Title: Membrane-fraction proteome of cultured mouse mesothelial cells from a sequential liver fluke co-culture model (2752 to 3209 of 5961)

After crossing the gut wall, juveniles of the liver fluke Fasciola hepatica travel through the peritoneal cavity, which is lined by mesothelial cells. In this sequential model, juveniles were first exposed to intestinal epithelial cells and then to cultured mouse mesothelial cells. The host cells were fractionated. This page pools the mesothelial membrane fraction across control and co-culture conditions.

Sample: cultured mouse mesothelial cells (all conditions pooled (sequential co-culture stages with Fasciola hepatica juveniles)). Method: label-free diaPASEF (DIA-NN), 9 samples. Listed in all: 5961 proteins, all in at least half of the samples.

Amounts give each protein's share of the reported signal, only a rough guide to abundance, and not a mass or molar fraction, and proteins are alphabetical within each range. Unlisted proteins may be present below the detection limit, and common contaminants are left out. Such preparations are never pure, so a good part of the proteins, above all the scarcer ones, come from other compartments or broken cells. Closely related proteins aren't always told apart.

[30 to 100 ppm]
symbol	annotated in
Aarsd1	cytoplasm
Abcb8	mitochondrion
Abcc5	basolateral cell membrane and Golgi
Abcd4	endoplasmic reticulum and lysosome
Abcf3	
Abhd14b	cytoplasm and nucleus
Abhd4	
Abi1	cytoplasm and nucleus
Acyp1	
Adnp	nucleus and chromosome
Ado	
Adprh	
Adrm1	cytoplasm and nucleus
Adss2	cytoplasm and mitochondrion
Aebp1	secreted and cytoplasm
Agpat5	endoplasmic reticulum and nucleus
Akr7a2	mitochondrion and Golgi
Alas1	mitochondrion
Alg8	endoplasmic reticulum
Alkbh7	mitochondrion
Ano10	cell membrane
Anp32e	cytoplasm and nucleus
Antxr2	membrane
Ap1s1	Golgi and cytoplasmic vesicle membrane
Ap3m1	Golgi and cytoplasmic vesicle membrane
Apex1	nucleus and nucleolus
Arhgef1	cytoplasm and membrane
Armc1	cytoplasm and mitochondrion
Armcx3	mitochondrion and cytoplasm
Arvcf	cell junction and adherens junction
Asf1a	nucleus and chromosome
Atg9a	preautophagosomal structure membrane and cytoplasmic vesicle
Atp2c1	Golgi
Atp6v0a2	cell membrane and endosome membrane
Atp7a	Golgi and cell membrane
Atp8a1	cytoplasmic vesicle and secretory vesicle
Atxn2	cytoplasm
B3GNT2	Golgi
Babam1	cytoplasm and nucleus
Bccip	nucleus and cytoplasm
Bicd2	Golgi and cytoplasm
Bin1	nucleus and cytoplasm
Blmh	cytoplasm and cytoplasmic granule
Bola3	mitochondrion
Brd4	nucleus and chromosome
Btbd1	cytoplasm
Btd	secreted and extracellular space
Bud13	nucleus
Bud23	nucleus and nucleoplasm
Cachd1	membrane
Camk2d	cell membrane and sarcolemma
Camk2g	sarcoplasmic reticulum membrane
Capn2	cytoplasm and cell membrane
Capn5	
Cars1	cytoplasm
Ccdc22	endosome and cytoplasm
Cdk11b	
Cdk7	nucleus and cytoplasm
Cdkal1	endoplasmic reticulum
Cep170	cytoplasm and cytoskeleton
Cetn2	cytoplasm and cytoskeleton
Chac2	cytoplasm and cytosol
Chaf1a	nucleus
Chpf	Golgi and cytoplasm
Chrac1	nucleus
Cib1	membrane and cell membrane
Clasp1	cytoplasm and cytoskeleton
Clasp2	cytoplasm and cytoskeleton
Clcn7	lysosome
Cldnd1	cell junction and tight junction
Cln5	lysosome and membrane
Cnnm4	cell membrane
Cnrip1	
Cog5	cytoplasm and cytosol
Commd10	cytoplasm and nucleus
Commd2	cytoplasm
Commd7	cytoplasmic vesicle
Commd9	nucleus and cytoplasmic vesicle
Cops5	cytoplasm and cytosol
Cops6	cytoplasm and nucleus
Coq7	mitochondrion
Coq8b	mitochondrion and cytoplasm
Cpne3	nucleus and cytoplasm
Creb1	nucleus
Csk	cytoplasm and cell membrane
Csnk1d/Csnk1e	cytoplasm and nucleus
Csnk1g1/Csnk1g3	cytoplasm
Cux1	nucleus
Cwc22	nucleus
Cwf19l1	
Daglb	cell membrane
Dcaf7	cytoplasm and nucleus
Dcaf8	nucleus and cytoplasm
Dcp1a	cytoplasm and p-body
Dctn4	cytoplasm and cytoskeleton
Ddx20	cytoplasm and nucleus
Ddx24	cytoplasm and nucleus
Dhrs13	secreted
Dhrs7b	endoplasmic reticulum
Dhx16	
Dhx29	cytoplasm
Dhx33	nucleus and nucleolus
Dhx37	
Diaph1	cell membrane and cell projection
Dimt1	nucleus and nucleoplasm
Dlg3	
Dlgap5	nucleus and cytoplasm
Dmac2l	mitochondrion
Dmd	cell membrane and sarcolemma
Dpagt1	endoplasmic reticulum
Dpm3	endoplasmic reticulum
Dpp3	cytoplasm and cytosol
Drap1	nucleus
Drg2	nucleus and cytoplasm
Dst	cytoplasm and cytoskeleton
Dtna	cytoplasm and synapse
Dtnb	cytoplasm and postsynaptic density
Dync1i2	cytoplasm and cytoskeleton
Dynll1	cytoplasm and cytoskeleton
Edc3	cytoplasm and p-body
Edem2	endoplasmic reticulum
Elovl1	endoplasmic reticulum
Elp2	cytoplasm and nucleus
Epb41l5	cytoplasm and cell junction
Exoc2	midbody and midbody ring
Exoc5	cytoplasm and midbody
Exog	mitochondrion
Exosc3	cytoplasm and nucleus
Exosc4	cytoplasm and nucleus
Exosc8	cytoplasm and nucleus
Fads3	endoplasmic reticulum
Fah	
Fahd1	mitochondrion and cytoplasm
Fam3a	secreted
Fam50a	nucleus
Fam8a1	
Fam98a	
Farp1	cell membrane and synapse
Fastkd1	mitochondrion
Fbxw11	cytoplasm and nucleus
Fdft1	endoplasmic reticulum
Fibp	nucleus and endomembrane system
Fkbp15	cytoplasm and cell projection
Flii	nucleus and cytoplasm
Fmr1	cytoplasm and cytoplasmic ribonucleoprotein granule
Fndc3b	membrane
Fyttd1	nucleus and nucleoplasm
Gabpa	nucleus
Gak	cytoplasm and perinuclear region
Galk1	
Gapvd1	membrane and endosome
Gatad2b	nucleus and chromosome
Gatb	mitochondrion
Gbf1	Golgi and endoplasmic reticulum
Gcc2	cytoplasm and Golgi
Get4	cytoplasm and cytosol
Gm2a	lysosome
Gm5478	
Gnl1	
Gnl3l	nucleus and nucleolus
Golga2	Golgi and endoplasmic reticulum
Golga3	cytoplasm and Golgi
Golga7	Golgi
Gpatch11	chromosome and centromere
Gpkow	nucleus
Gpr108	Golgi
Grk2	cytoplasm and cell membrane
Gstm3	cytoplasm
Gstm4	cytoplasm
Gtf2f1	nucleus
Gtf2f2	nucleus
Gtf2h2	nucleus
Gtf3c1	nucleus
Gtf3c3	
H1-0	nucleus and chromosome
Hbs1l	cytoplasm
Hdgfl2	cytoplasm and nucleus
Herpud2	membrane
Hmgb2	nucleus and chromosome
Hp1bp3	nucleus and chromosome
Hsdl1	mitochondrion
Hspa1l	
Igf1r	cell membrane
Impa1	cytoplasm
Ints14	nucleus
Ints2	nucleus and cytoplasm
Ints3	nucleus and cytoplasm
Irf2bp1	nucleus
Irf2bp2	cytoplasm and nucleus
Isyna1	cytoplasm
Itprid2	cytoplasm
Itsn2	cytoplasm
Jup	cell junction and adherens junction
Kctd5	cytoplasm and cytosol
Kdelr2	endoplasmic reticulum and Golgi
Kdelr3	endoplasmic reticulum and Golgi
Kiaa2013	membrane
Kpna4	cytoplasm and nucleus
Larp4b	cytoplasm and cytosol
Letmd1	mitochondrion and nucleus
Lims1	cell junction and focal adhesion
Lpgat1	endoplasmic reticulum
Lrrc8a	cell membrane and lysosome
Lypla2	cytoplasm
Man1a2	Golgi
Map1lc3b	cytoplasmic vesicle and autophagosome membrane
Map1s	nucleus and cytoplasm
Map4k4	cytoplasm
Mapk14	cytoplasm and nucleus
Marchf5	mitochondrion and endoplasmic reticulum
Mbd2	nucleus and chromosome
Mcts1	cytoplasm
Med1	nucleus
Mepce	nucleus
Micos13	mitochondrion
Micu1	mitochondrion
Mon2	early endosome membrane
Morf4l2	nucleus
Mov10	cytoplasm and p-body
Mpdz	cell membrane and apical cell membrane
Mphosph8	nucleus and chromosome
Mrpl20	mitochondrion
Mrpl42	mitochondrion
Msi2	cytoplasm
Msrb3	endoplasmic reticulum
Mtmr2	cytoplasm and early endosome membrane
Mto1	mitochondrion
Myh11/Myh9	melanosome and cytoplasm
Nans	cytoplasm
Nap1l4	nucleus and cytoplasm
Ncbp2as2	
Nck2	cytoplasm and endoplasmic reticulum
Nelfb	nucleus
Nfatc2ip	nucleus and cytoplasm
Nfrkb	nucleus
Ngrn	nucleus and secreted
Nkap	nucleus
Nmnat3	mitochondrion
Nob1	nucleus
Nol6	nucleus and nucleolus
Nrdc	mitochondrion and cell projection
Nrm	nucleus
Nrp2	membrane
Nsun6	cytoplasm
Nup35	nucleus and nuclear pore complex
Nxt1	nucleus and cytoplasm
Ormdl1	endoplasmic reticulum
Osbpl2	cytoplasm and cytosol
Osbpl5	endoplasmic reticulum
Ostf1	cytoplasm
Otub1	cytoplasm
Pacsin2	cytoplasm and cytoskeleton
Pafah2	cytoplasm and membrane
Pak2	cytoplasm and nucleus
Papola	nucleus
Parp16	endoplasmic reticulum
Patl1	cytoplasm and p-body
Paxbp1	nucleus
Pbdc1	
Pdlim1	cytoplasm and cytoskeleton
Pdxdc1	
Pelo	cytoplasm
Pex5	cytoplasm and cytosol
Pfdn5	nucleus
Phc3	nucleus
Pigk	endoplasmic reticulum
Pigq	membrane
Pip4p1	late endosome membrane and lysosome
Pip5k1a	cell membrane and cytoplasm
Pklr	
Pkn2	cytoplasm and nucleus
Plcg1	cell projection and lamellipodium
Plekho2	
Plin4	cell membrane and cytoplasm
Plpp2	membrane and cell membrane
Plpp3	cell membrane and basolateral cell membrane
Plxna4	cell membrane
Pnp	cytoplasm
Pola1	nucleus and cytoplasm
Pold1	nucleus
Pole3	nucleus
Polr1e	nucleus and nucleolus
Polr2h	nucleus and nucleolus
Pphln1	nucleus and cytoplasm
Ppil2	nucleus
Ppm1g	nucleus and membrane
Ppme1	
Ppp1r10	nucleus and chromosome
Ppp2ca	cytoplasm and nucleus
Ppp2r1b	
Ppp2r2a	
Ppp2r5e	cytoplasm
Prelid3a	mitochondrion
Prelid3b	
Prmt3	cytoplasm and cytosol
Prpsap2	
Psmb8	cytoplasm and nucleus
Psmd5	
Ptdss2	endoplasmic reticulum and membrane
Ptp4a1	cell membrane and early endosome
Ptpmt1	mitochondrion
Pum1	cytoplasm and p-body
Pum2	cytoplasm and cytoplasmic granule
Pycr3	cytoplasm
Rab3d	cell membrane
Rab3gap1	cytoplasm and endoplasmic reticulum
Rbbp6	nucleus and nucleolus
Rbm3	nucleus and cytoplasm
Rbms1	nucleus
Rcor1	nucleus
Rdh13	mitochondrion
Rdh14	
Reep4	endoplasmic reticulum
Rell1	cell membrane
Rfc2	nucleus
Rfc5	nucleus
Rif1	nucleus and chromosome
Rint1	cytoplasm and endoplasmic reticulum
Rmc1	lysosome and late endosome membrane
Rnf7	cytoplasm and nucleus
Rnpep	secreted
Rrm1	cytoplasm
Sae1	nucleus
Sbf1	cytoplasm and perinuclear region
Scaf11	
Scfd2	
Scyl2	cytoplasmic vesicle and clathrin-coated vesicle
Sdad1	nucleus and nucleolus
Sdf2	secreted
Sec23a	cytoplasmic vesicle and copii-coated vesicle membrane
Selenok	endoplasmic reticulum and cell membrane
Setd3	cytoplasm and nucleus
Sfswap	nucleus
Sgms1	Golgi
Sgpp1	endoplasmic reticulum and cell membrane
Sgsh	
Sh3bp4	membrane and clathrin-coated pit
Sike1	cytoplasm
Skp2	cytoplasm and nucleus
Slc11a2	Golgi and early endosome membrane
Slc12a5/Slc12a6	cell membrane and cell projection
Slc12a9	cell membrane and lysosome
Slc17a5	basolateral cell membrane and cytoplasmic vesicle
Slc25a19	mitochondrion
Slc35a1	Golgi
Slc35e1	membrane
Slc38a10	membrane
Slc38a2	cell membrane
Slc39a10	cell membrane and apical cell membrane
Slc39a11	cell membrane and nucleus
Slc6a15	membrane
Slc9a1	cell membrane and basolateral cell membrane
Slk	cytoplasm
Smad4	cytoplasm and nucleus
Smdt1	mitochondrion
Smndc1	nucleus and cajal body
Smyd2	cytoplasm and cytosol
Snip1	nucleus
Snx5	endosome and early endosome
Snx9	cytoplasmic vesicle membrane and cell membrane
Sorbs1	cell junction and adherens junction
Sorbs3	cell junction and focal adhesion
Sparc	secreted and extracellular space
Srebf2	endoplasmic reticulum and Golgi
Srgap2	cell membrane and cell projection
Stam	cytoplasm and early endosome membrane
Stam2	cytoplasm and early endosome membrane
Stau1	cytoplasm and rough endoplasmic reticulum
Steep1	cytoplasm and endoplasmic reticulum
Sting1	endoplasmic reticulum and cytoplasm
Stk10	cell membrane
Stk25	cytoplasm and Golgi
Strip1	cytoplasm
Stx17	endoplasmic reticulum and smooth endoplasmic reticulum membrane
Stx18	endoplasmic reticulum and Golgi
Stx5	endoplasmic reticulum and Golgi
Stxbp1	cytoplasm and cytosol
Suds3	nucleus
Sugt1	cytoplasm and nucleus
Sumf1	endoplasmic reticulum
Svil	cell membrane and cytoplasm
Swap70	cytoplasm and cell membrane
Syf2	nucleus
Syne1	nucleus and cytoplasm
Syne2	nucleus and sarcoplasmic reticulum membrane
Tacc1	cytoplasm and nucleus
Taco1	mitochondrion
Taf2	nucleus
Tapt1	cytoplasm and cytoskeleton
Tars1	cytoplasm
Tfg	
Timm8a1	mitochondrion
Tln2	cytoplasm and cell junction
Tmed3	endoplasmic reticulum and Golgi
Tmem106b	late endosome membrane and lysosome
Tmem147	endoplasmic reticulum and nucleus
Tmem164	membrane
Tmem181a	
Tmem59	late endosome membrane and lysosome
Tmem63b	cell membrane and endoplasmic reticulum
Tmem9	lysosome and late endosome membrane
Tmf1	cytoplasm and nucleus
Tmppe	
Tnpo2	cytoplasm and nucleus
Tom1	cytoplasm and endosome membrane
Top1	nucleus and nucleolus
Tor2a	endoplasmic reticulum
Tox4	nucleus and chromosome
Tpcn1	lysosome and endosome membrane
Tpm1	cytoplasm and cytoskeleton
Trappc4	postsynaptic cell membrane and Golgi
Trip10	cytoplasm and cytoskeleton
Trir	
Trmt2a	cytoplasm and cytosol
Trmt2b	mitochondrion
Trub1	nucleus and cytoplasm
Trub2	mitochondrion
Tsg101	cytoplasm and early endosome membrane
Tsku	secreted
Ttc1	
Ttc17	cytoplasm and cell membrane
Tubb2a/Tubb2b	cytoplasm and cytoskeleton
Tubgcp2	cytoplasm and cytoskeleton
Twf2	cytoplasm and cytoskeleton
Txndc11	endoplasmic reticulum
Uba2	cytoplasm and nucleus
Ubap2	nucleus and chromosome
Ubash3b	cytoplasm and nucleus
Ube3c	
Ubqln2	cytoplasm and nucleus
Uggt2	
Ugp2	cytoplasm
Umps	
Unc45a	cytoplasm and perinuclear region
Unc93b1	endoplasmic reticulum and endosome
Urb1	nucleus and nucleolus
Use1	endoplasmic reticulum
Usp14	cytoplasm and cell membrane
Usp19	endoplasmic reticulum
Usp9x	cytoplasm and cytosol
Vezt	cell membrane and cell projection
Vps13a	mitochondrion and endoplasmic reticulum
Vps26c	endosome
Vps28	cell membrane and late endosome membrane
Vps35l	membrane and endosome
Vrk1	nucleus and cytoplasm
Vti1a	Golgi
Washc5	cytoplasm and cytosol
Wasl	cytoplasm and cytoskeleton
Wdr11	cytoplasm and cytoskeleton
Wdr26	cytoplasm and nucleus
Wdr48	nucleus and cytoplasm
Wdr70	
Wwox	cytoplasm and nucleus
Yars1	cytoplasm and nucleus
Zc3h15	cytoplasm and nucleus
Zfp326	
Znf622	cytoplasm and nucleus